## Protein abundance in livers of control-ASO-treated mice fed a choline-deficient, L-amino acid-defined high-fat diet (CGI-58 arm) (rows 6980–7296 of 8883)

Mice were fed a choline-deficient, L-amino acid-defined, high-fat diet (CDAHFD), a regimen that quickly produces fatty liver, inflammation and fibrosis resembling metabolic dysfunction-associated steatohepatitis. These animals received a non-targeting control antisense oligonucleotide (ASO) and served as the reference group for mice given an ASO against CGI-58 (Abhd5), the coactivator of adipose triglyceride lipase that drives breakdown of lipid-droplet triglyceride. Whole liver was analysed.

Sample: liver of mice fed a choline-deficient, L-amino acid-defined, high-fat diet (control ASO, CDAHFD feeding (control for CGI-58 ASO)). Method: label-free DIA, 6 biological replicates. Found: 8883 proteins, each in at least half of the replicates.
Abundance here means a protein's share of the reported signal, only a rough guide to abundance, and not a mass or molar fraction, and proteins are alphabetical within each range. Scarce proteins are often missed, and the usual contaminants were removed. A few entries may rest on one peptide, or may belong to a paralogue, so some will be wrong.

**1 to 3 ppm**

| gene | description |
| --- | --- |
| Abca3 | Phospholipid-transporting ATPase ABCA3 |
| Ablim2 | Actin-binding LIM protein 2 |
| Abt1 | Activator of basal transcription 1 |
| Acbd4 | Acyl-Coenzyme A binding domain containing 4 |
| Adck2 | Uncharacterized aarF domain-containing protein kinase 2 |
| Adgrg3 | Adhesion G protein-coupled receptor G3 |
| Adgrl4 | Adhesion G protein-coupled receptor L4 |
| Angptl6/Angptl2 | Angiopoietin-related protein 6 |
| Ank2 | Ankyrin-2 |
| Ankrd50 | Ankyrin repeat domain 50 |
| Ankrd52 | Serine/threonine-protein phosphatase 6 regulatory ankyrin repeat subunit C |
| Ano1 | Anoctamin-1 |
| Anxa9 | Annexin A9 |
| Aoc3 | Amine oxidase [copper-containing] 3 |
| Ap1ar | AP1AR |
| Aqp11 | Aquaporin-11 |
| Arhgap24 | Rho GTPase-activating protein 24 |
| Arl6 | ADP-ribosylation factor-like protein 6 |
| Asnsd1 | Asparagine synthetase domain-containing protein 1 |
| Atp13a3 | Polyamine-transporting ATPase 13A3 |
| Atp2b2 | Plasma membrane calcium-transporting ATPase 2 |
| Atraid | All-trans retinoic acid-induced differentiation factor |
| Bptf | Bromodomain PHD finger transcription factor |
| Brd1 | Bromodomain-containing protein 1 |
| Brpf1 | Peregrin |
| Btbd1 | BTB/POZ domain-containing protein 1 |
| Btnl9 | Butyrophilin-like protein 9 |
| C1qtnf1 | Complement C1q tumor necrosis factor-related protein 1 |
| C1qtnf5 | Complement C1q tumor necrosis factor-related protein 5 |
| Camsap1 | Calmodulin-regulated spectrin-associated protein 1 |
| Ccdc117 | Coiled-coil domain-containing protein 117 |
| Ccdc12 | Coiled-coil domain-containing protein 12 |
| Cdan1 | Codanin-1 |
| Cdc42bpg | Serine/threonine-protein kinase MRCK gamma |
| Cdc42ep2 | Cdc42 effector protein 2 |
| Cdk10 | Cyclin-dependent kinase 10 |
| Ces2b | Carboxylic ester hydrolase |
| Cfap418 | Cilia- and flagella-associated protein 418 |
| Chfr | E3 ubiquitin-protein ligase CHFR |
| Chic2 | Cysteine-rich hydrophobic domain-containing protein 2 |
| Cinp | Cyclin-dependent kinase 2-interacting protein |
| Clcn2 | Chloride channel protein 2 |
| Clec12a | C-type lectin domain family 12 member A |
| Clip2 | CAP-Gly domain-containing linker protein 2 |
| Cln3 | Battenin |
| Cnnm4 | Metal transporter CNNM4 |
| Cutal | CutA divalent cation tolerance homolog-like |
| Cwc25 | Pre-mRNA-splicing factor CWC25 homolog |
| Cwf19l2 | CWF19-like protein 2 |
| Cyp2c38 | Cytochrome P450 2C38 |
| Cyp2d40 | Cytochrome P450, family 2, subfamily d, polypeptide 40 |
| Cyp4f17 | Cytochrome P450, family 4, subfamily f, polypeptide 17 |
| Cyth3 | Cytohesin-3 |
| Dbndd2 | Dysbindin domain-containing protein 2 |
| Dennd4b | DENN domain-containing protein 4B |
| Depdc5 | GATOR1 complex protein DEPDC5 |
| Derpc | Decreased expression in renal and prostate cancer protein |
| Dffb | DNA fragmentation factor subunit beta |
| Dgcr8 | Microprocessor complex subunit DGCR8 |
| Dgkd | Diacylglycerol kinase delta |
| Dhdds | Dehydrodolichyl diphosphate synthase complex subunit Dhdds |
| Dhrs9 | Dehydrogenase/reductase SDR family member 9 |
| Dhx34 | Probable ATP-dependent RNA helicase DHX34 |
| Dmwd | Dystrophia myotonica WD repeat-containing protein |
| Dna2 | DNA replication ATP-dependent helicase/nuclease DNA2 |
| Dnase2b | Deoxyribonuclease-2-beta |
| Dvl2 | Segment polarity protein dishevelled homolog DVL-2 |
| Eef2kmt | Protein-lysine N-methyltransferase EEF2KMT |
| Elovl6 | Very long chain fatty acid elongase 6 |
| Emsy | BRCA2-interacting transcriptional repressor EMSY |
| Eola1 | Protein EOLA1 |
| Epg5 | Ectopic P granules protein 5 homolog |
| Ercc4 | DNA repair endonuclease XPF |
| Ercc5 | DNA excision repair protein ERCC-5 |
| Evpl | Envoplakin |
| Ext1 | Exostosin-1 |
| Fam13a | Protein FAM13A |
| Fam177a1 | Protein FAM177A1 |
| Fam193a | Protein FAM193A |
| Fam241a | Uncharacterized protein FAM241A |
| Fbxl18 | F-box and leucine-rich repeat protein 18 |
| Fbxw8 | F-box/WD repeat-containing protein 8 |
| Fgd5 | FYVE, RhoGEF and PH domain-containing protein 5 |
| Fhip1b | FHF complex subunit HOOK-interacting protein 1B |
| Ficd | Protein adenylyltransferase FICD |
| Filip1l | Filamin A-interacting protein 1-like |
| Flcn | Folliculin |
| Fmnl3 | Formin-like protein 3 |
| Fnip1 | Folliculin-interacting protein 1 |
| Frk | Tyrosine-protein kinase FRK |
| Fsaf1 | 40S small subunit processome assembly factor 1 |
| Fuca2 | Plasma alpha-L-fucosidase |
| Fundc1 | FUN14 domain-containing protein 1 |
| Gas2l1 | GAS2-like protein 1 |
| Gemin6 | Gem-associated protein 6 |
| Gm55359 | Predicted gene, 55359 |
| Gnao1 | Guanine nucleotide-binding protein G(o) subunit alpha |
| Gps2 | G protein pathway suppressor 2 |
| Grpel2 | GrpE protein homolog 2, mitochondrial |
| Gtpbp3 | 5-taurinomethyluridine-[tRNA] synthase subunit GTPB3, mitochondrial |
| Gzma | Granzyme A |
| Hace1 | E3 ubiquitin-protein ligase HACE1 |
| Hhex | Hematopoietically-expressed homeobox protein Hhex |
| Hps6 | BLOC-2 complex member HPS6 |
| Hsf1 | Heat shock factor protein 1 |
| Hspbap1 | HSPB1-associated protein 1 |
| Ifi203 | Interferon-activable protein 203 |
| Ifit3b | Interferon-induced protein with tetratricopeptide repeats 3B |
| Ift140 | Intraflagellar transport protein 140 homolog |
| Igf2bp2 | Insulin-like growth factor 2 mRNA-binding protein 2 |
| Igfbp3 | Insulin-like growth factor-binding protein 3 |
| Ighv1-42 | Immunoglobulin heavy variable V1-42 |
| Ighv5-16 | Immunoglobulin heavy variable 5-16 |
| Igsf8 | Immunoglobulin superfamily member 8 |
| Ino80 | Chromatin-remodeling ATPase INO80 |
| Ino80b | INO80 complex subunit B |
| Jak2 | Tyrosine-protein kinase JAK2 |
| Jmy | Junction-mediating and -regulatory protein |
| Junb | Transcription factor JunB |
| Kat5 | Histone acetyltransferase KAT5 |
| Katna1 | Katanin p60 ATPase-containing subunit A1 |
| Kbtbd2 | Kelch repeat and BTB domain-containing protein 2 |
| Kdr | Vascular endothelial growth factor receptor 2 |
| Khdc4 | KH homology domain-containing protein 4 |
| Kifc3 | Kinesin-like protein KIFC3 |
| Kit | Mast/stem cell growth factor receptor Kit |
| Klf3 | Krueppel-like factor 3 |
| Klhdc3 | Kelch domain-containing protein 3 |
| Klhl42 | Kelch-like protein 42 |
| Knop1 | Lysine-rich nucleolar protein 1 |
| Kri1 | Protein KRI1 homolog |
| Krit1 | Krev interaction trapped protein 1 |
| Llgl1 | Lethal(2) giant larvae protein homolog 1 |
| Lnx2 | Ligand of Numb protein X 2 |
| Loxl4 | Lysyl oxidase homolog 4 |
| Lratd2 | LRAT domain containing 1 |
| Lrp6 | Low-density lipoprotein receptor-related protein 6 |
| Lrrn4 | Leucine-rich repeat neuronal protein 4 |
| LRWD1 | Leucine-rich repeat and WD repeat-containing protein 1 |
| Lyrm2 | LYR motif-containing protein 2 |
| Lyst | Lysosomal-trafficking regulator |
| Mad2l1bp | MAD2L1-binding protein |
| Maged2 | MAGE family member D2 |
| Man2a2 | Alpha-mannosidase 2x |
| Map2 | Microtubule-associated protein 2 |
| Map3k11 | Mitogen-activated protein kinase kinase kinase 11 |
| Map4k3/Map4k2 | Mitogen-activated protein kinase kinase kinase kinase 3 |
| Marf1 | Meiosis regulator and mRNA stability factor 1 |
| Mast3 | Microtubule-associated serine/threonine-protein kinase 3 |
| Mau2 | MAU2 chromatid cohesion factor homolog |
| Med13 | Mediator of RNA polymerase II transcription subunit 13 |
| Med8 | Mediator of RNA polymerase II transcription subunit 8 |
| Men1 | Menin |
| Mettl14 | N(6)-adenosine-methyltransferase non-catalytic subunit METTL14 |
| Micall1 | MICAL-like protein 1 |
| Mpg | DNA-3-methyladenine glycosylase |
| Mphosph8 | M-phase phosphoprotein 8 |
| Mppe1 | Metallophosphoesterase 1 |
| Mreg | Melanoregulin |
| Mrm2 | rRNA methyltransferase 2, mitochondrial |
| Mustn1 | Musculoskeletal embryonic nuclear protein 1 |
| Myzap | Myocardial zonula adherens protein |
| N4bp1 | NEDD4-binding protein 1 |
| Nab1 | NGFI-A-binding protein 1 |
| Naip2 | Baculoviral IAP repeat-containing protein 1b |
| Ncam1 | Neural cell adhesion molecule 1 |
| Ncoa1 | Nuclear receptor coactivator 1 |
| Ndfip2 | NEDD4 family-interacting protein 2 |
| Ndufb11 | NADH dehydrogenase [ubiquinone] 1 beta subcomplex subunit 11, mitochondrial |
| Nedd1 | Protein NEDD1 |
| Nek1 | Serine/threonine-protein kinase Nek1 |
| Nfya | Nuclear transcription factor Y subunit alpha |
| Nkrf | NF-kappa-B-repressing factor |
| Nktr | NK-tumor recognition protein |
| Nol3 | Nucleolar protein 3 |
| Nom1 | Nucleolar MIF4G domain-containing protein 1 |
| Nopchap1 | NOP protein chaperone 1 |
| Notch1 | Neurogenic locus notch homolog protein 1 |
| Nphp3 | Nephrocystin-3 |
| Npr2 | Atrial natriuretic peptide receptor 2 |
| Nr2c2ap | Nuclear receptor 2C2-associated protein |
| Nr5a2 | Nuclear receptor subfamily 5 group A member 2 |
| Nrxn1 | Neurexin-1 |
| Nsmce1 | Non-structural maintenance of chromosomes element 1 homolog |
| Nsmce4a | Non-structural maintenance of chromosomes element 4 |
| Nudt18 | 8-oxo-dGDP phosphatase NUDT18 |
| Nudt22 | Uridine diphosphate glucose pyrophosphatase NUDT22 |
| Ogfod2 | 2-oxoglutarate and iron-dependent oxygenase domain-containing protein 2 |
| Olfm1 | Noelin |
| Olfml3 | Olfactomedin-like protein 3 |
| Orc4 | Origin recognition complex subunit 4 |
| Otulinl | Inactive ubiquitin thioesterase OTULINL |
| P10404 | MLV-related proviral Env polyprotein |
| P2rx7 | P2X purinoceptor 7 |
| Pag1 | Phosphoprotein associated with glycosphingolipid-enriched microdomains 1 |
| Pank3 | Pantothenate kinase 3 |
| Parvg | Gamma-parvin |
| Pbk | Lymphokine-activated killer T-cell-originated protein kinase |
| Pcnt | Pericentrin |
| Pcp4l1 | Purkinje cell protein 4-like protein 1 |
| Pcsk9 | Proprotein convertase subtilisin/kexin type 9 |
| Pdp1 | [Pyruvate dehydrogenase [acetyl-transferring]]-phosphatase 1, mitochondrial |
| Pet117 | Protein PET117 homolog, mitochondrial |
| Phc3 | Polyhomeotic-like protein 3 |
| Phf8 | Histone lysine demethylase PHF8 |
| Pias1 | E3 SUMO-protein ligase PIAS1 |
| Pinx1 | PIN2/TERF1-interacting telomerase inhibitor 1 |
| Plekha3 | Pleckstrin homology domain-containing family A member 3 |
| Plekho1 | Pleckstrin homology domain-containing family O member 1 |
| Plpp2 | Phospholipid phosphatase 2 |
| Plxna4 | Plexin-A4 |
| Pnisr | Arginine/serine-rich protein PNISR |
| Pogz | Pogo transposable element with ZNF domain |
| Polr1f | DNA-directed RNA polymerase I subunit RPA43 |
| Polr3b | DNA-directed RNA polymerase III subunit RPC2 |
| Polr3h | DNA-directed RNA polymerase III subunit RPC8 |
| Prelid1 | PRELI domain-containing protein 1, mitochondrial |
| Prg3 | Proteoglycan 3 |
| Prpf18 | Pre-mRNA-splicing factor 18 |
| Ptprm | Receptor-type tyrosine-protein phosphatase mu |
| Pycard | Apoptosis-associated speck-like protein containing a CARD |
| Q8BN57 | Protein C3orf33 homolog |
| R3hdm1 | R3H domain containing 1 |
| Rab28 | Ras-related protein Rab-28 |
| Rab3a | Ras-related protein Rab-3A |
| Raet1b/Raet1e/Raet1c/… | Retinoic acid early-inducible protein 1-beta |
| Ranbp6 | Ran-binding protein 6 |
| Rapgef2 | Rap guanine nucleotide exchange factor 2 |
| Rassf6 | Ras association domain-containing protein 6 |
| Rbl2 | Retinoblastoma-like protein 2 |
| Rbm15b | Putative RNA-binding protein 15B |
| Rbm43 | RNA-binding protein 43 |
| Rbpj | Recombining binding protein suppressor of hairless |
| Reck | Reversion-inducing cysteine-rich protein with Kazal motifs |
| Recql | ATP-dependent DNA helicase Q1 |
| Reep4 | Receptor expression-enhancing protein 4 |
| Rere | Arginine-glutamic acid dipeptide repeats protein |
| Rfesd | Rieske domain-containing protein |
| Rfxap | Regulatory factor X-associated protein |
| Ripk2 | Receptor-interacting serine/threonine-protein kinase 2 |
| Rnf13 | E3 ubiquitin-protein ligase RNF13 |
| Rnf169 | E3 ubiquitin-protein ligase RNF169 |
| Rnf220 | E3 ubiquitin-protein ligase Rnf220 |
| Rnf39 | Ring finger protein 39 |
| rp9 | Retinitis pigmentosa 9 protein homolog |
| Rpap2 | Putative RNA polymerase II subunit B1 CTD phosphatase Rpap2 |
| Rsrc1 | Serine/Arginine-related protein 53 |
| Rsrc2 | Arginine/serine-rich coiled-coil protein 2 |
| Rsrp1 | Arginine/serine-rich protein 1 |
| Rtp3 | Receptor-transporting protein 3 |
| Scamp2 | Secretory carrier-associated membrane protein 2 |
| Septin5 | Septin-5 |
| Serpina3f | Serine protease inhibitor A3F |
| Sesn2 | Sestrin-2 |
| Setd1a | Histone-lysine N-methyltransferase SETD1A |
| Sgce | Epsilon-sarcoglycan |
| Sgf29 | SAGA-associated factor 29 |
| Sh3pxd2b | SH3 and PX domain-containing protein 2B |
| Shprh | E3 ubiquitin-protein ligase SHPRH |
| Slc13a3 | Na(+)/dicarboxylate cotransporter 3 |
| Slc16a2 | Monocarboxylate transporter 8 |
| Slc1a4 | Neutral amino acid transporter A |
| Slc25a30 | Kidney mitochondrial carrier protein 1 |
| Slc41a3 | Solute carrier family 41 member 3 |
| Slc6a6 | Sodium- and chloride-dependent taurine transporter |
| Slc6a9 | Sodium- and chloride-dependent glycine transporter 1 |
| Slc7a8 | Large neutral amino acids transporter small subunit 2 |
| Smad1/Smad9 | Mothers against decapentaplegic homolog 1 |
| Smg9 | Nonsense-mediated mRNA decay factor SMG9 |
| Sowahb | Ankyrin repeat domain-containing protein SOWAHB |
| Sp110 | Sp110 nuclear body protein |
| Spata2l | Spermatogenesis-associated protein 2-like protein |
| Srebf2 | Sterol regulatory element-binding protein 2 |
| Srsf2 | Serine/arginine-rich splicing factor 2 |
| St7 | Suppressor of tumorigenicity 7 protein |
| Stx11 | Syntaxin-11 |
| Syne3 | Nesprin-3 |
| Syngr2 | Synaptogyrin-2 |
| Tab2 | TGF-beta-activated kinase 1 and MAP3K7-binding protein 2 |
| Tada2b | Transcriptional adaptor 2B |
| Taf6l | TAF6-like RNA polymerase II p300/CBP-associated factor-associated factor 65 kDa subunit 6L |
| Tbc1d16 | TBC1 domain family, member 16 |
| Tbc1d7 | TBC1 domain family member 7 |
| Tef | Thyrotroph embryonic factor |
| Terf2ip | Telomeric repeat-binding factor 2-interacting protein 1 |
| Tfpi | Tissue factor pathway inhibitor |
| Tgfbr3 | Transforming growth factor beta receptor type 3 |
| Thap12 | 52 kDa repressor of the inhibitor of the protein kinase |
| Timm10b | Mitochondrial import inner membrane translocase subunit Tim10 B |
| Tinf2 | TERF1-interacting nuclear factor 2 |
| Tk1 | Thymidine kinase, cytosolic |
| Tmbim1 | Protein lifeguard 3 |
| Tmed8 | Protein TMED8 |
| Tmem106a | Transmembrane protein 106A |
| Tmub2 | Transmembrane and ubiquitin-like domain-containing protein 2 |
| Tnfaip3 | Tumor necrosis factor alpha-induced protein 3 |
| Tnfrsf1a | Tumor necrosis factor receptor superfamily member 1A |
| Tpbgl | Trophoblast glycoprotein-like |
| Trim11 | E3 ubiquitin-protein ligase TRIM11 |
| Trim24 | Transcription intermediary factor 1-alpha |
| Tspan4 | Tetraspanin-4 |
| Ttc5 | Tetratricopeptide repeat protein 5 |
| Tti2 | TELO2-interacting protein 2 |
| Tusc3 | Dolichyl-diphosphooligosaccharide--protein glycosyltransferase subunit TUSC3 |
| Tyw3 | tRNA wybutosine-synthesizing protein 3 homolog |
| Uaca | Uveal autoantigen with coiled-coil domains and ankyrin repeats |
| Unc13d | Protein unc-13 homolog D |
| Unk | RING finger protein unkempt homolog |
| Utp23 | rRNA-processing protein UTP23 homolog |
| Whamm | WASP homolog-associated protein with actin, membranes and microtubules |
| Xkr9 | XK-related protein 9 |
| Zbtb11 | Zinc finger and BTB domain-containing protein 11 |
| Zbtb2 | Zinc finger and BTB domain containing 2 |
| Zcchc2 | Zinc finger CCHC domain-containing protein 2 |
| Zdhhc21 | Palmitoyltransferase ZDHHC21 |
| Znf346 | Zinc finger protein 346 |
| Znf524 | Zinc finger protein 524 |